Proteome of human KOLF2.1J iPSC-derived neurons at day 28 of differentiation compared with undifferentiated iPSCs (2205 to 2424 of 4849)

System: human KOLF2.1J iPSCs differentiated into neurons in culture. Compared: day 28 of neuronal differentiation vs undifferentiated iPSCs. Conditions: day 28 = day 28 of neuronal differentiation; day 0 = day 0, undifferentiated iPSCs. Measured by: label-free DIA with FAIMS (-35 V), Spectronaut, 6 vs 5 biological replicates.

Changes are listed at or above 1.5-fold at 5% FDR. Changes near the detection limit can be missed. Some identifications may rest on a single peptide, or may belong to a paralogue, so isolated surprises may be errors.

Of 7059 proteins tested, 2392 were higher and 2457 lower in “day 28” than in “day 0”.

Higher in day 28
IMPA1 (Inositol monophosphatase 1) [P29218]; 4.1×, 6/6 agree, q=2e-11
BIN1 (Myc box-dependent-interacting protein 1) [O00499]; 4.1×, 6/6 agree, q=6e-06
ELOVL4 (Very long chain fatty acid elongase 4) [Q9GZR5]; 4.1×, 5/5 agree, q=6e-06
FNDC7 (Fibronectin type III domain-containing protein 7) [Q5VTL7]; 4×, 6/6 agree, q=0.009
GUCY1B1 (Guanylate cyclase soluble subunit beta-1) [Q02153]; 4×, 6/6 agree, q=0.0004
INPP4A (Inositol polyphosphate-4-phosphatase type I A) [Q96PE3]; 4×, 6/6 agree, q=7e-11
GALNT16 (Polypeptide N-acetylgalactosaminyltransferase 16) [Q8N428]; 4×, 6/6 agree, q=3e-05
FARP1 (FERM, ARHGEF and pleckstrin domain-containing protein 1) [Q9Y4F1]; 4×, 6/6 agree, q=3e-11
ARSA (Arylsulfatase A) [P15289]; 4×, 6/6 agree, q=9e-08
CDC42BPB (Serine/threonine-protein kinase MRCK beta) [Q9Y5S2]; 4×, 6/6 agree, q=6e-10
CDH2 (Cadherin-2) [P19022]; 4×, 6/6 agree, q=5e-07
SLC30A1 (Proton-coupled zinc antiporter SLC30A1) [Q9Y6M5]; 4×, 6/6 agree, q=0.0001
CALB1 (Calbindin) [P05937]; 4×, 6/6 agree, q=5e-07
IDH3G (Isocitrate dehydrogenase [NAD] subunit gamma, mitochondrial) [P51553]; 4×, 6/6 agree, q=2e-05
SEZ6L2 (Seizure 6-like protein 2) [A0A087WYL5]; 4×, 6/6 agree, q=6e-08
NAPA (Alpha-soluble NSF attachment protein) [P54920]; 4×, 6/6 agree, q=1e-08
GSK3A (Glycogen synthase kinase-3 alpha) [P49840]; 4×, 6/6 agree, q=5e-12
RHOT1 (Mitochondrial Rho GTPase 1) [Q8IXI2]; 4×, 6/6 agree, q=2e-08
CSTPP1 (Centriolar satellite-associated tubulin polyglutamylase complex regulator 1) [Q9H6J7]; 4×, 6/6 agree, q=3e-07
CCDC127 (Coiled-coil domain-containing protein 127) [Q96BQ5]; 4×, 6/6 agree, q=2e-05
LANCL2 (LanC-like protein 2) [Q9NS86]; 4×, 6/6 agree, q=1e-12
GLRX (Glutaredoxin-1) [P35754]; 4×, 6/6 agree, q=1e-06
RABL2B (Rab-like protein 2B) [Q9UNT1]; 4×, 6/6 agree, q=0.0002
SLC25A46 (Mitochondrial outer membrane protein SLC25A46) [Q96AG3]; 3.9×, 6/6 agree, q=3e-06
C5orf24 (UPF0461 protein C5orf24) [Q7Z6I8]; 3.9×, 6/6 agree, q=1e-05
CYRIB (CYFIP-related Rac1 interactor B) [Q9NUQ9]; 3.9×, 6/6 agree, q=2e-11
HHIP (Hedgehog-interacting protein) [Q96QV1]; 3.9×, 4/4 agree, q=0.04
FBLN2 (Fibulin-2) [P98095]; 3.9×, 3/3 agree, q=0.002
ABCB10 (ATP-binding cassette sub-family B member 10, mitochondrial) [Q9NRK6]; 3.9×, 6/6 agree, q=0.001
LZTS1 (Leucine zipper putative tumor suppressor 1) [Q9Y250]; 3.9×, 6/6 agree, q=2e-10
DLG3 (Disks large homolog 3) [Q92796]; 3.9×, 6/6 agree, q=4e-11
RAB4A (Ras-related protein Rab-4A) [P20338]; 3.9×, 6/6 agree, q=1e-10
PTPDC1 (Protein tyrosine phosphatase domain-containing protein 1) [A2A3K4]; 3.9×, 6/6 agree, q=0.0009
PCYOX1 (Prenylcysteine oxidase 1) [Q9UHG3]; 3.9×, 6/6 agree, q=4e-07
DYNC1H1 (Cytoplasmic dynein 1 heavy chain 1) [Q14204]; 3.9×, 6/6 agree, q=2e-10
PICALM (Phosphatidylinositol-binding clathrin assembly protein) [Q13492]; 3.9×, 6/6 agree, q=7e-10
MTRR (Methionine synthase reductase) [Q9UBK8]; 3.9×, 3/3 agree, q=0.0006
OCRL (Inositol polyphosphate 5-phosphatase OCRL) [Q01968]; 3.9×, 6/6 agree, q=3e-10
TTL (Tubulin--tyrosine ligase) [Q8NG68]; 3.9×, 6/6 agree, q=8e-09
LMF1 (Lipase maturation factor 1) [Q96S06]; 3.9×, 6/6 agree, q=3e-08
RAP1GAP (Rap1 GTPase-activating protein 1) [P47736]; 3.9×, 6/6 agree, q=3e-08
RAB33B (Ras-related protein Rab-33B) [Q9H082]; 3.9×, 6/6 agree, q=2e-06
FUT8 (Alpha-(1,6)-fucosyltransferase) [Q9BYC5]; 3.9×, 6/6 agree, q=4e-08
ATP6V1G2 (V-type proton ATPase subunit G 2) [O95670]; 3.9×, 6/6 agree, q=8e-06
SMAP2 (Stromal membrane-associated protein 2) [Q8WU79]; 3.9×, 6/6 agree, q=2e-10
PREX1 (Phosphatidylinositol 3,4,5-trisphosphate-dependent Rac exchanger 1 protein) [Q8TCU6]; 3.8×, 6/6 agree, q=1e-10
DST (Dystonin) [Q03001]; 3.8×, 6/6 agree, q=1e-08
ATP5ME (ATP synthase F(0) complex subunit e, mitochondrial) [P56385]; 3.8×, 5/5 agree, q=0.001
BAZ1A (Bromodomain adjacent to zinc finger domain protein 1A) [Q9NRL2]; 3.8×, 6/6 agree, q=0.003
SLITRK5 (SLIT and NTRK-like protein 5) [O94991]; 3.8×, 5/5 agree, q=0.006
AK5 (Adenylate kinase isoenzyme 5) [Q9Y6K8]; 3.8×, 6/6 agree, q=3e-05
AASDHPPT (L-aminoadipate-semialdehyde dehydrogenase-phosphopantetheinyl transferase) [Q9NRN7]; 3.8×, 6/6 agree, q=2e-08
CRELD1 (Protein disulfide isomerase CRELD1) [Q96HD1]; 3.8×, 5/5 agree, q=1e-05
VDAC2 (Non-selective voltage-gated ion channel VDAC2) [P45880]; 3.8×, 6/6 agree, q=2e-11
TSPAN14 (Tetraspanin-14) [Q8NG11]; 3.8×, 6/6 agree, q=3e-09
KIF5A (Kinesin heavy chain isoform 5A) [Q12840]; 3.8×, 6/6 agree, q=3e-10
PODXL2 (Podocalyxin-like protein 2) [Q9NZ53]; 3.8×, 6/6 agree, q=3e-05
PRUNE1 (Exopolyphosphatase PRUNE1) [Q86TP1]; 3.8×, 6/6 agree, q=2e-09
TAOK3 (Serine/threonine-protein kinase TAO3) [Q9H2K8]; 3.8×, 6/6 agree, q=1e-07
RAB19 (Ras-related protein Rab-19) [A4D1S5]; 3.8×, 6/6 agree, q=1e-10
PAFAH1B1 (Platelet-activating factor acetylhydrolase IB subunit beta) [P43034]; 3.8×, 6/6 agree, q=9e-12
SUCLA2 (Succinate--CoA ligase [ADP-forming] subunit beta, mitochondrial) [Q9P2R7]; 3.8×, 6/6 agree, q=3e-11
VPS11 (Vacuolar protein sorting-associated protein 11 homolog) [Q9H270]; 3.8×, 6/6 agree, q=2e-09
SERAC1 (Protein SERAC1) [Q96JX3]; 3.8×, 6/6 agree, q=5e-05
HS6ST1 (Heparan-sulfate 6-O-sulfotransferase 1) [O60243]; 3.8×, 6/6 agree, q=0.04
RAB21 (Ras-related protein Rab-21) [Q9UL25]; 3.8×, 6/6 agree, q=3e-08
EEF1D (Elongation factor 1-delta) [E9PRY8]; 3.8×, 6/6 agree, q=6e-09
ACOT7 (Cytosolic acyl coenzyme A thioester hydrolase) [O00154]; 3.8×, 6/6 agree, q=1e-12
NIPSNAP1 (Protein NipSnap homolog 1) [Q9BPW8]; 3.8×, 6/6 agree, q=2e-07
CSNK1G2 (Casein kinase I isoform gamma-2) [P78368]; 3.8×, 6/6 agree, q=2e-07
TPD52 (Tumor protein D52) [P55327]; 3.8×, 6/6 agree, q=2e-06
KIF2A (Kinesin-like protein KIF2A) [O00139]; 3.8×, 6/6 agree, q=1e-11
DCTN4 (Dynactin subunit 4) [Q9UJW0]; 3.8×, 6/6 agree, q=3e-11
NF2 (Merlin) [P35240]; 3.8×, 6/6 agree, q=7e-07
CBFB (Core-binding factor subunit beta) [Q13951]; 3.8×, 6/6 agree, q=5e-11
TAOK1 (Serine/threonine-protein kinase TAO1) [Q7L7X3]; 3.8×, 6/6 agree, q=5e-05
NEK7 (Serine/threonine-protein kinase Nek7) [Q8TDX7]; 3.8×, 6/6 agree, q=2e-07
RABIF (Guanine nucleotide exchange factor MSS4) [P47224]; 3.8×, 4/4 agree, q=0.002
SCRN2 (Secernin-2) [Q96FV2]; 3.8×, 3/3 agree, q=8e-05
ACSS2 (Acetyl-coenzyme A synthetase, cytoplasmic) [Q9NR19]; 3.7×, 6/6 agree, q=2e-10
NDUFA5 (NADH dehydrogenase [ubiquinone] 1 alpha subcomplex subunit 5) [Q16718]; 3.7×, 6/6 agree, q=0.0004
SH3GL2 (Endophilin-A1) [Q99962]; 3.7×, 6/6 agree, q=0.0005
FERRY3 (Ferry endosomal RAB5 effector complex subunit 3) [Q9NQ89]; 3.7×, 6/6 agree, q=8e-07
MLYCD (Malonyl-CoA decarboxylase, mitochondrial) [O95822]; 3.7×, 6/6 agree, q=1e-09
HDHD2 (Haloacid dehalogenase-like hydrolase domain-containing protein 2) [Q9H0R4]; 3.7×, 6/6 agree, q=2e-06
RABGGTA (Geranylgeranyl transferase type-2 subunit alpha) [Q92696]; 3.7×, 6/6 agree, q=7e-12
SH3GL3 (Endophilin-A3) [Q99963]; 3.7×, 6/6 agree, q=1e-05
HGD (Homogentisate 1,2-dioxygenase) [Q93099]; 3.7×, 6/6 agree, q=0.0005
RAB14 (Ras-related protein Rab-14) [P61106]; 3.7×, 6/6 agree, q=2e-08
FBXO42 (F-box only protein 42) [Q6P3S6]; 3.7×, 6/6 agree, q=2e-09
PPOX (Protoporphyrinogen oxidase) [P50336]; 3.7×, 6/6 agree, q=1e-10
PLA2G15 (Lysosomal phospholipase A and acyltransferase) [Q8NCC3]; 3.7×, 6/6 agree, q=6e-07
ACAT1 (Acetyl-CoA acetyltransferase, mitochondrial) [P24752]; 3.7×, 6/6 agree, q=2e-11
PTPN1 (Tyrosine-protein phosphatase non-receptor type 1) [P18031]; 3.7×, 6/6 agree, q=4e-11
TMEM201 (Transmembrane protein 201) [Q5SNT2]; 3.7×, 6/6 agree, q=2e-10
WNT5B (Protein Wnt-5b) [Q9H1J7]; 3.7×, 3/3 agree, q=0.008
APMAP (Adipocyte plasma membrane-associated protein) [Q9HDC9]; 3.7×, 6/6 agree, q=2e-08
ALAD (Delta-aminolevulinic acid dehydratase) [P13716]; 3.7×, 6/6 agree, q=7e-08
URGCP (Up-regulator of cell proliferation) [Q8TCY9]; 3.7×, 6/6 agree, q=4e-05
PRXL2A (Peroxiredoxin-like 2A) [Q9BRX8]; 3.7×, 6/6 agree, q=1e-06
PCOLCE2 (Procollagen C-endopeptidase enhancer 2) [Q9UKZ9]; 3.7×, 6/6 agree, q=2e-06
PHF21B (PHD finger protein 21B) [Q96EK2]; 3.7×, 5/5 agree, q=4e-08
GPM6B (Glycoprotein M6B) [B7Z613]; 3.7×, 6/6 agree, q=2e-07
HOOK3 (Protein Hook homolog 3) [Q86VS8]; 3.7×, 6/6 agree, q=1e-05
AP3M2 (AP-3 complex subunit mu-2) [P53677]; 3.7×, 6/6 agree, q=1e-09
CEP41 (Centrosomal protein of 41 kDa) [Q9BYV8]; 3.7×, 6/6 agree, q=0.0001
MARCKSL1 (MARCKS-related protein) [P49006]; 3.7×, 6/6 agree, q=0.002
ARL14EP (ARL14 effector protein) [Q8N8R7]; 3.6×, 3/3 agree, q=0.0002
ABR (Active breakpoint cluster region-related protein) [Q12979]; 3.6×, 6/6 agree, q=6e-10
ST7 (Suppression of tumorigenicity 7) [B7Z4L1]; 3.6×, 6/6 agree, q=4e-06

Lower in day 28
CLP1 (Polyribonucleotide 5'-hydroxyl-kinase Clp1) [Q92989]; 3.1×, 5/5 agree, q=6e-06
ZNF687 (Zinc finger protein 687) [Q8N1G0]; 3.1×, 6/6 agree, q=6e-07
IKBIP (Inhibitor of nuclear factor kappa-B kinase-interacting protein) [Q70UQ0]; 3.1×, 5/5 agree, q=0.0003
SPPL2A (Signal peptide peptidase-like 2A) [Q8TCT8]; 3.1×, 4/4 agree, q=1e-05
UTRN (Utrophin) [P46939]; 3×, 6/6 agree, q=0.02
THOC7 (THO complex subunit 7) [Q6I9Y2]; 3×, 5/5 agree, q=0.001
NOTCH1 (Neurogenic locus notch homolog protein 1) [P46531]; 3×, 3/3 agree, q=0.004
C8orf88 (Uncharacterized protein C8orf88) [P0DMB2]; 3×, 2/2 agree, q=8e-05
RBPJ (Recombining binding protein suppressor of hairless) [Q06330]; 3×, 6/6 agree, q=4e-07
CBX3 (Chromobox protein homolog 3) [Q13185]; 3×, 6/6 agree, q=2e-09
DCP1B (mRNA-decapping enzyme 1B) [Q8IZD4]; 3×, 6/6 agree, q=9e-07
ITCH (E3 ubiquitin-protein ligase Itchy homolog) [Q96J02]; 3×, 6/6 agree, q=0.0008
EXOSC6 (Exosome complex component MTR3) [Q5RKV6]; 3×, 6/6 agree, q=4e-09
WIZ (WIZ zinc finger) [M0QXA7]; 3×, 6/6 agree, q=2e-09
ZNF799/ZNF443 (Zinc finger protein 799) [Q96GE5]; 3×, 2/2 agree, q=0.002
MTMR14 (Phosphatidylinositol-3,5-bisphosphate 3-phosphatase MTMR14) [Q8NCE2]; 3×, 6/6 agree, q=1e-07
GOLPH3 (Golgi phosphoprotein 3) [Q9H4A6]; 3×, 6/6 agree, q=3e-08
RPL13 (Large ribosomal subunit protein eL13) [P26373]; 3×, 6/6 agree, q=1e-09
ANKHD1 (Ankyrin repeat and KH domain-containing protein 1) [Q8IWZ3]; 3×, 6/6 agree, q=7e-10
RPS10 (Small ribosomal subunit protein eS10) [P46783]; 3×, 6/6 agree, q=1e-08
NUCKS1 (Nuclear ubiquitous casein and cyclin-dependent kinase substrate 1) [Q9H1E3]; 3×, 3/3 agree, q=0.01
ANKAR (Ankyrin and armadillo repeat-containing protein) [Q7Z5J8]; 3×, 4/4 agree, q=0.03
MID1 (E3 ubiquitin-protein ligase Midline-1) [O15344]; 3×, 6/6 agree, q=5e-08
RSRC2 (Arginine/serine-rich coiled-coil protein 2) [Q7L4I2]; 3×, 4/4 agree, q=2e-05
EEF2 (Elongation factor 2) [P13639]; 3×, 6/6 agree, q=2e-10
TTLL12 (Tubulin--tyrosine ligase-like protein 12) [Q14166]; 3×, 6/6 agree, q=8e-10
ZNHIT2 (Zinc finger HIT domain-containing protein 2) [Q9UHR6]; 3×, 3/3 agree, q=6e-06
RPS15 (Small ribosomal subunit protein uS19) [P62841]; 3×, 6/6 agree, q=0.001
GTPBP4 (GTP-binding protein 4) [Q9BZE4]; 3×, 6/6 agree, q=5e-08
QSOX2 (Sulfhydryl oxidase 2) [Q6ZRP7]; 3×, 6/6 agree, q=0.0003
DPF2 (Zinc finger protein ubi-d4) [Q92785]; 3×, 6/6 agree, q=7e-08
SSRP1 (FACT complex subunit SSRP1) [Q08945]; 3×, 6/6 agree, q=1e-07
TPM1 (Tropomyosin alpha-1 chain) [P09493]; 3×, 6/6 agree, q=0.003
ERCC2 (General transcription and DNA repair factor IIH helicase subunit XPD) [P18074]; 3×, 6/6 agree, q=3e-09
NSUN5 (28S rRNA (cytosine-C(5))-methyltransferase) [Q96P11]; 3×, 6/6 agree, q=4e-10
POFUT2 (GDP-fucose protein O-fucosyltransferase 2) [Q9Y2G5]; 3×, 6/6 agree, q=2e-06
PPP4R2 (Serine/threonine-protein phosphatase 4 regulatory subunit 2) [Q9NY27]; 3×, 6/6 agree, q=1e-06
PPFIBP1 (Liprin-beta-1) [Q86W92]; 3×, 5/5 agree, q=3e-06
TSEN34 (tRNA-splicing endonuclease subunit Sen34) [Q9BSV6]; 3×, 6/6 agree, q=7e-07
RBM25 (RNA-binding protein 25) [P49756]; 3×, 6/6 agree, q=4e-08
PUF60 (Poly(U)-binding-splicing factor PUF60) [Q9UHX1]; 3×, 6/6 agree, q=3e-11
ASCC2 (Activating signal cointegrator 1 complex subunit 2) [Q9H1I8]; 3×, 6/6 agree, q=1e-07
AP3B1 (AP-3 complex subunit beta-1) [O00203]; 3×, 6/6 agree, q=6e-05
RPL6 (Large ribosomal subunit protein eL6) [Q02878]; 3×, 6/6 agree, q=0.0001
ELP5 (Elongator complex protein 5) [Q8TE02]; 3×, 3/3 agree, q=0.006
AK2 (Adenylate kinase 2, mitochondrial) [P54819]; 3×, 6/6 agree, q=0.0004
INPP5J (Phosphatidylinositol 4,5-bisphosphate 5-phosphatase A) [Q15735]; 3×, 3/3 agree, q=0.008
SIN3A (Paired amphipathic helix protein Sin3a) [Q96ST3]; 3×, 6/6 agree, q=6e-09
PRDM10 (PR domain zinc finger protein 10) [E9PLV1]; 3×, 5/5 agree, q=0.0006
SF3A1 (Splicing factor 3A subunit 1) [Q15459]; 3×, 6/6 agree, q=3e-10
AGPAT5 (1-acyl-sn-glycerol-3-phosphate acyltransferase epsilon) [Q9NUQ2]; 3×, 6/6 agree, q=4e-05
PARP1 (Poly [ADP-ribose] polymerase 1) [P09874]; 3×, 6/6 agree, q=1e-10
CTDP1 (RNA polymerase II subunit A C-terminal domain phosphatase) [Q9Y5B0]; 3×, 6/6 agree, q=4e-05
GPALPP1 (GPALPP motifs-containing protein 1) [Q8IXQ4]; 3×, 6/6 agree, q=0.0002
EXOSC9 (Exosome complex component RRP45) [Q06265]; 3×, 6/6 agree, q=2e-07
SRPK1 (SRSF protein kinase 1) [Q96SB4]; 3×, 6/6 agree, q=2e-06
NOL9 (Polynucleotide 5'-hydroxyl-kinase NOL9) [Q5SY16]; 2.9×, 6/6 agree, q=2e-08
GALNT1 (Polypeptide N-acetylgalactosaminyltransferase 1) [Q10472]; 2.9×, 6/6 agree, q=2e-06
EXOSC8 (Exosome complex component RRP43) [Q96B26]; 2.9×, 6/6 agree, q=2e-11
CSTF1 (Cleavage stimulation factor subunit 1) [Q05048]; 2.9×, 6/6 agree, q=5e-10
RPS5 (Small ribosomal subunit protein uS7) [P46782]; 2.9×, 6/6 agree, q=3e-05
DNAJC3 (DnaJ homolog subfamily C member 3) [Q13217]; 2.9×, 6/6 agree, q=6e-05
CCDC71L (Coiled-coil domain-containing protein 71L) [Q8N9Z2]; 2.9×, 5/5 agree, q=5e-06
RPS3 (Small ribosomal subunit protein uS3) [P23396]; 2.9×, 6/6 agree, q=2e-09
SMC5 (Structural maintenance of chromosomes protein 5) [Q8IY18]; 2.9×, 6/6 agree, q=3e-07
HDAC3 (Histone deacetylase 3) [O15379]; 2.9×, 6/6 agree, q=0.006
MTHFD1 (C-1-tetrahydrofolate synthase, cytoplasmic) [P11586]; 2.9×, 6/6 agree, q=4e-11
PUM1 (Pumilio homolog 1) [Q14671]; 2.9×, 6/6 agree, q=5e-07
MTHFD1L (Monofunctional C1-tetrahydrofolate synthase, mitochondrial) [Q6UB35]; 2.9×, 6/6 agree, q=1e-08
FIGLA (Factor in the germline alpha) [Q6QHK4]; 2.9×, 6/6 agree, q=2e-06
EPHA7 (Ephrin type-A receptor 7) [Q15375]; 2.9×, 5/5 agree, q=0.001
SUPT16H (FACT complex subunit SPT16) [Q9Y5B9]; 2.9×, 6/6 agree, q=6e-10
C1orf52 (UPF0690 protein C1orf52) [Q8N6N3]; 2.9×, 6/6 agree, q=3e-08
CDK18 (Cyclin-dependent kinase 18) [Q07002]; 2.9×, 2/2 agree, q=0.0002
PAK1IP1 (p21-activated protein kinase-interacting protein 1) [Q9NWT1]; 2.9×, 6/6 agree, q=4e-06
SH3BP4 (SH3 domain-binding protein 4) [Q9P0V3]; 2.9×, 6/6 agree, q=4e-05
MME (Neprilysin) [P08473]; 2.9×, 2/2 agree, q=0.02
FASTKD1 (FAST kinase domain-containing protein 1, mitochondrial) [Q53R41]; 2.9×, 5/5 agree, q=5e-05
CHERP (Calcium homeostasis endoplasmic reticulum protein) [Q8IWX8]; 2.9×, 6/6 agree, q=5e-08
RNF2 (E3 ubiquitin-protein ligase RING2) [Q99496]; 2.9×, 6/6 agree, q=6e-10
RPS4X (Small ribosomal subunit protein eS4, X isoform) [P62701]; 2.9×, 6/6 agree, q=2e-07
MAGED1 (Melanoma-associated antigen D1) [Q9Y5V3]; 2.9×, 6/6 agree, q=1e-07
PDCD2L (Programmed cell death protein 2-like) [Q9BRP1]; 2.9×, 6/6 agree, q=4e-06
RPS2 (Small ribosomal subunit protein uS5) [P15880]; 2.9×, 6/6 agree, q=2e-10
RPS27L (Ribosomal protein eS27-like) [Q71UM5]; 2.9×, 6/6 agree, q=2e-07
UBAP1 (Ubiquitin-associated protein 1) [Q9NZ09]; 2.9×, 5/5 agree, q=4e-05
CDKAL1 (Threonylcarbamoyladenosine tRNA methylthiotransferase) [Q5VV42]; 2.9×, 6/6 agree, q=2e-06
PPP1R12A (Protein phosphatase 1 regulatory subunit 12A) [O14974]; 2.9×, 6/6 agree, q=4e-09
MTHFS (5-formyltetrahydrofolate cyclo-ligase) [P49914]; 2.9×, 6/6 agree, q=2e-05
KANSL1 (KAT8 regulatory NSL complex subunit 1) [Q7Z3B3]; 2.9×, 6/6 agree, q=0.002
CTH (Cystathionine gamma-lyase) [P32929]; 2.9×, 6/6 agree, q=9e-06
NUP133 (Nuclear pore complex protein Nup133) [Q8WUM0]; 2.9×, 6/6 agree, q=1e-08
CLU (Clusterin) [P10909]; 2.9×, 6/6 agree, q=2e-06
MIOS (GATOR2 complex protein MIOS) [Q9NXC5]; 2.9×, 6/6 agree, q=8e-08
PTPN12 (Tyrosine-protein phosphatase non-receptor type 12) [Q05209]; 2.9×, 6/6 agree, q=2e-05
DXO (Decapping and exoribonuclease protein) [O77932]; 2.9×, 2/2 agree, q=0.02
RPL5 (Large ribosomal subunit protein uL18) [P46777]; 2.9×, 6/6 agree, q=2e-08
NLRP7 (NACHT, LRR and PYD domains-containing protein 7) [Q8WX94]; 2.9×, 6/6 agree, q=9e-08
CD46 (Membrane cofactor protein) [P15529]; 2.9×, 6/6 agree, q=1e-07
KDM5C (Lysine-specific demethylase 5C) [P41229]; 2.9×, 6/6 agree, q=0.0006
TSEN15 (tRNA splicing endonuclease subunit 15) [A0A2R8Y5L0]; 2.9×, 6/6 agree, q=1e-06
PDXDC1 (Pyridoxal-dependent decarboxylase domain-containing protein 1) [Q6P996]; 2.8×, 6/6 agree, q=2e-08
PARD3 (Partitioning defective 3 homolog) [Q8TEW0]; 2.8×, 6/6 agree, q=5e-09
GABPA (GA-binding protein alpha chain) [Q06546]; 2.8×, 5/5 agree, q=9e-08
DVL2 (Segment polarity protein dishevelled homolog DVL-2) [O14641]; 2.8×, 6/6 agree, q=9e-07
TAF9 (Transcription initiation factor TFIID subunit 9) [Q16594]; 2.8×, 6/6 agree, q=7e-06
GCFC2 (Intron Large complex component GCFC2) [P16383]; 2.8×, 6/6 agree, q=2e-07
ZC3H14 (Zinc finger CCCH domain-containing protein 14) [Q6PJT7]; 2.8×, 6/6 agree, q=2e-10
ZMYND8 (Zinc finger MYND-type containing 8) [A0A087WVZ6]; 2.8×, 6/6 agree, q=7e-10
ITGAV (Integrin alpha-V) [P06756]; 2.8×, 6/6 agree, q=0.0001